**Homo sapiens Cytohesin-interacting protein (CYTIP)**

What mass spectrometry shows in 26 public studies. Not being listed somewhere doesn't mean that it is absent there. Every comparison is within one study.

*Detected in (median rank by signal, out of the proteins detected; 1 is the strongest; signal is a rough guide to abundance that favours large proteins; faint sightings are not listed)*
- mature monocyte-derived dendritic cells — #1300 of 3800 (1 study)
- monocyte-derived mature dendritic cells — #1500 of 3900 (1 study)
- LP-1 cells — #3000 of 8100 (1 study)
- monocyte-derived mature dendritic cells (Homo sapiens with Human alphaherpesvirus 1) — #2300 of 3900 (1 study)
- mature monocyte-derived dendritic cells (Homo sapiens with human herpesvirus 1) — #2300 of 3800 (1 study)
- MM.1S cells — #3100 of 6800 (5 studies, 2500 to 4400)
- mature monocyte-derived dendritic cells (Homo sapiens with human herpesvirus 2) — #2300 of 3800 (1 study)
- monocyte-derived mature dendritic cells (Homo sapiens with Human alphaherpesvirus 2) — #2600 of 3900 (1 study)
- JJN-3 cells — #3800 of 8400 (1 study)
- memory T cells — #3100 of 5500 (1 study)
- naive T cells — #3200 of 5400 (1 study)
- OPM-2 cells — #4000 of 8100 (1 study)
- T cells — #3200 of 5100 (3 studies, 2300 to 3600)
- neutrophils — #3200 of 5000 (1 study)
- CD4+CCR6+ T cells — #3500 of 5000 (1 study)
- HUVEC — #4100 of 6500 (1 study)
- CD8+ CAR-T cells — #4100 of 6400 (1 study)
- CD4+ T cells — #4500 of 7700 (2 studies, 4300 to 4700)
- RPMI-8226 cells — #4200 of 6200 (2 studies, 3200 to 5200)
- lymphoma cell lines — #5400 of 9100 (1 study)
- NCI-H929 cells — #5300 of 8500 (1 study)

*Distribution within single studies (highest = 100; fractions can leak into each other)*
- COG-LL-356h cells 100, TALL-104 cells 96, 380 cells 83, MOLT-16 cells 83, down to NALM-16 cells 6

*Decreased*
- EBV infection (2 days) vs uninfected [primary B cells isolated from human peripheral blood and cultured]: 1.9x (n=3)
- EBV infection (4 days) vs uninfected [primary B cells isolated from human peripheral blood and cultured]: 1.5x (n=3)
- stimulation (anti-CD3/CD28, IL-12, IL-18, 18 h) vs IL-2 only [IL-2 expanded human MAIT cells isolated from blood and cultured]: 1.7x (n=4)
- E14 (1 µM, 18 h) vs DMSO [human MM.1S multiple myeloma cells]: 3.7x (n=4)
- DOT1L inhibitor vs DMSO [human OCI-Ly8 diffuse large B cell lymphoma cells]: 1.7x (n=4)
- DOT1L inhibitor plus EZH2 inhibitor vs DMSO [human OCI-Ly8 diffuse large B cell lymphoma cells]: 1.7x (n=4)
- chronic vs acute stimulation at day 8 [in vitro stimulated primary human T cells]: 2.2x (n=3)

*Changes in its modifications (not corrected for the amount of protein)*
- S66 phosphorylation (O60759): 30 min anti-IgM stimulation vs unstimulated, both with DMSO solvent [human BL-2 Burkitt lymphoma cells]: 1.4x lower (n=2)
- S66 phosphorylation (O60759): overnight delay vs direct processing, both snap-frozen [mononuclear cells from acute myeloid leukemia patient blood, snap-frozen]: quantified only in overnight, snap-frozen (n=2)